**EIF2B2 – Translation initiation factor eIF2B subunit beta, Bos taurus**

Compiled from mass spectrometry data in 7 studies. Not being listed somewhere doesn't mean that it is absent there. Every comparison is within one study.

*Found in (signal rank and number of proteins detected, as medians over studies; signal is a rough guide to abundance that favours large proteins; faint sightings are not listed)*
- submandibular gland  no. 1200 of 3100 (1 study)
- kidney  no. 2200 of 5200 (1 study)
- myoblasts  no. 2200 of 4800 (1 study)
- granulosa cells  no. 2300 of 4100 (1 study)
- MDBK cells  no. 2100 of 3100 (1 study)
- MDBK cells (Bos taurus with Caprine alphaherpesvirus 1)  no. 2100 of 3100 (1 study)
- testis  no. 2800 of 4400 (1 study)
- anterior pituitary  no. 2600 of 3800 (1 study)